**MSRA peptide-methionine (S)-S-oxide reductase in Equus caballus**

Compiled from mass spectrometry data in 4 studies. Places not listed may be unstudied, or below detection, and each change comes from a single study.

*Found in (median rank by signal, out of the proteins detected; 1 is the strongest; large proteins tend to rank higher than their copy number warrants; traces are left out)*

- left atrium — #920 of 3100 (3 studies, 780 to 2000)
- right atrium — #1500 of 3900 (2 studies, 1000 to 2100)
- left ventricle — #1600 of 3600 (2 studies, 1000 to 2100)
- right ventricle — #2100 of 4600 (1 study)
- superficial digital flexor tendon — #2400 of 4600 (1 study)
- deep digital flexor tendon — #2400 of 3900 (1 study)